ran-5 (RanBD1 domain-containing protein) in Caenorhabditis elegans

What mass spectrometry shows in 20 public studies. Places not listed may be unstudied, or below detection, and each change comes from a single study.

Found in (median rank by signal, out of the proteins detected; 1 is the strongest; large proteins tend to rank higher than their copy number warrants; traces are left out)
embryo  #800 of 1900 (1 study)
whole organism  #1500 of 4100 (6 studies, 1400 to 2400)
young adult  #1800 of 5200 (2 studies, 1700 to 1800)
whole animal  #1900 of 5000 (3 studies, 1200 to 2100)
gonad  #1700 of 2700 (1 study)
larva  #1900 of 3300 (1 study)
whole body  #2400 of 5100 (5 studies, 1200 to 3000)
dauer larva  #2100 of 3100 (1 study)

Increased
UV-B (60 mJ/cm2, 6 h) vs mock treatment [whole L1 larvae of Caenorhabditis elegans (wild type N2)]: 1.6-fold (n=5)
UV-B (60 mJ/cm2, 6 h) vs mock treatment [whole L1 larvae of Caenorhabditis elegans lin-52(n771) mutants]: 1.6-fold (n=5)

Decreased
daf-2(e1370) vs wild type, both at day 15 of adulthood [whole adult C. elegans worms]: 1.7-fold (n=4)